Proteins co-immunoprecipitated with BAF155 (SMARCC1) from nuclear extracts of human LNCaP-AR prostate adenocarcinoma cells

LNCaP-AR is a derivative of LNCaP, an androgen-responsive human prostate adenocarcinoma cell line, used here as the adenocarcinoma counterpart to neuroendocrine prostate cancer. BAF155 (SMARCC1) is a core scaffold subunit of the mammalian SWI/SNF chromatin-remodelling complexes. Nuclear extracts were immunoprecipitated with an anti-BAF155 antibody and compared with a rabbit IgG isotype control to identify proteins that associate with the complex in adenocarcinoma cells.

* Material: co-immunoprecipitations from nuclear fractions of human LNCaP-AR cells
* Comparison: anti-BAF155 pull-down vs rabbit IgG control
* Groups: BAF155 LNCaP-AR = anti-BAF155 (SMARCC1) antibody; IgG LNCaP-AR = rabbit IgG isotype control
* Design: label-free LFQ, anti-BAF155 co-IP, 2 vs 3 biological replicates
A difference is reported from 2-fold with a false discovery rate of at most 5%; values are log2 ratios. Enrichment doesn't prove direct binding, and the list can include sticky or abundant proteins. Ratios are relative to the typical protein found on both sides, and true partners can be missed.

Of 144 proteins tested, 77 were enriched.

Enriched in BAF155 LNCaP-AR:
Symbol	Protein name	Log2 fold change	Replicates agreeing	q
SMARCC1	SWI/SNF complex subunit SMARCC1	+6.5	2/2	0.03
SON	Protein SON	+5.2	2/2	0.04
H1-5	Histone H1.5	+4.4	2/2	0.03
SRRM2	Serine/arginine repetitive matrix protein 2	+4.3	2/2	0.03
SNRNP200	U5 small nuclear ribonucleoprotein 200 kDa helicase	+4.3	2/2	0.03
PRPF19	Pre-mRNA-processing factor 19	+4.2	2/2	0.04
SAFB	Scaffold attachment factor B1	+3.1	2/2	0.05
SNRPD2	Small nuclear ribonucleoprotein Sm D2	+2.9	2/2	0.05
RBMX/RBMXL1	RNA-binding motif protein, X chromosome	+2.9	2/2	0.04
DDX21	Nucleolar RNA helicase 2	+2.8	2/2	0.05
NPM1	Nucleophosmin	+2.5	2/2	0.04

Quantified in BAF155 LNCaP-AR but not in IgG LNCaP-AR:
Gene	Name	Replicates detected
SMARCA4	SWI/SNF-related matrix-associated actin-dependent regulator of chromatin subfamily A member 4	2/2
ARID1A	AT-rich interactive domain-containing protein 1A	2/2
SMARCE1	SWI/SNF-related matrix-associated actin-dependent regulator of chromatin subfamily E member 1	2/2
PRPF8	Pre-mRNA-processing-splicing factor 8	2/2
ARID2	AT-rich interactive domain-containing protein 2	2/2
SMARCD2	SWI/SNF-related matrix-associated actin-dependent regulator of chromatin subfamily D member 2	2/2
SRP14	Signal recognition particle 14 kDa protein	2/2
EFTUD2	116 kDa U5 small nuclear ribonucleoprotein component	2/2
SMARCC2	SWI/SNF complex subunit SMARCC2	2/2
SMARCB1	SWI/SNF-related matrix-associated actin-dependent regulator of chromatin subfamily B member 1	2/2
DPF2	Zinc finger protein ubi-d4	2/2
CDC5L	Cell division cycle 5-like protein	2/2
ACTL6A	Actin-like protein 6A	2/2
SNW1	SNW domain-containing protein 1	2/2
DHX15	ATP-dependent RNA helicase DHX15	2/2
PBRM1	Protein polybromo-1	2/2
ERH	Enhancer of rudimentary homolog	2/2
RSL1D1	Ribosomal L1 domain-containing protein 1	2/2
SMARCD1	SWI/SNF-related matrix-associated actin-dependent regulator of chromatin subfamily D member 1	2/2
EMSY	BRCA2-interacting transcriptional repressor EMSY	2/2
PCBP1	Poly(rC)-binding protein 1	2/2
NOP2	28S rRNA (cytosine(4447)-C(5))-methyltransferase	2/2
IK	Protein Red	2/2
BCLAF1	Bcl-2-associated transcription factor 1	2/2
SUGP2	SURP and G-patch domain-containing protein 2	2/2
PNN	Pinin	2/2
MFAP1	Microfibrillar-associated protein 1	2/2
DDX5	Probable ATP-dependent RNA helicase DDX5	2/2
PHF8	Histone lysine demethylase PHF8	2/2
SMARCA2	SWI/SNF-related matrix-associated actin-dependent regulator of chromatin subfamily A member 2	2/2
RBBP4	Histone-binding protein RBBP4	2/2
BCAS2	Pre-mRNA-splicing factor SPF27	2/2
CHTOP	Chromatin target of PRMT1 protein	2/2
SMU1	WD40 repeat-containing protein SMU1	2/2
BCL7A	B-cell CLL/lymphoma 7 protein family member A	2/2
THRAP3	Thyroid hormone receptor-associated protein 3	2/2
PHF10	PHD finger protein 10	2/2
ARID1B	AT-rich interactive domain-containing protein 1B	2/2
BUD31	Protein BUD31 homolog	2/2
SNRPN/SNRPB	Small nuclear ribonucleoprotein-associated protein N	2/2
PHF12	PHD finger protein 12	2/2
RBM22	Pre-mRNA-splicing factor RBM22	2/2
SF3A2	Splicing factor 3A subunit 2	2/2
SLTM	SAFB-like transcription modulator	2/2
RPL7A	Large ribosomal subunit protein eL8	2/2
CDC40	Pre-mRNA-processing factor 17	2/2
RBM25	RNA-binding protein 25	2/2
BICRA	BRD4-interacting chromatin-remodeling complex-associated protein	2/2
DYNC1H1	Cytoplasmic dynein 1 heavy chain 1	2/2
FAM83H	Protein FAM83H	2/2
CRNKL1	Crooked neck-like protein 1	2/2
BRD9	Bromodomain-containing protein 9	2/2
RPL13	Large ribosomal subunit protein eL13	2/2
RPL6	Large ribosomal subunit protein eL6	2/2
PRPF40A	Pre-mRNA-processing factor 40 homolog A	2/2
SRSF10	Serine/arginine-rich splicing factor 10	2/2
SAP18	Histone deacetylase complex subunit SAP18	2/2
RPL11	Large ribosomal subunit protein uL5	2/2
SURF6	Surfeit locus protein 6	2/2
RNPS1	RNA-binding protein with serine-rich domain 1	2/2
PPIL1	Peptidyl-prolyl cis-trans isomerase-like 1	2/2
EIF4A3	Eukaryotic initiation factor 4A-III	2/2
RPS8	Small ribosomal subunit protein eS8	2/2
XAB2	Pre-mRNA-splicing factor SYF1	2/2
CBX3	Chromobox protein homolog 3	2/2
SRSF1	Serine/arginine-rich splicing factor 1	2/2

Recovered SWI/SNF subunits include the ATPases SMARCA4 and SMARCA2, the scaffold SMARCC2, and ARID1A, ARID2, SMARCB1, SMARCE1, SMARCD2, ACTL6A and DPF2, spanning canonical BAF and PBAF assemblies. Many of the other enriched proteins are RNA-processing factors such as SON, SRRM2, SNRNP200, PRPF19 and PRPF8, which are common in nuclear co-immunoprecipitations and may bind indirectly.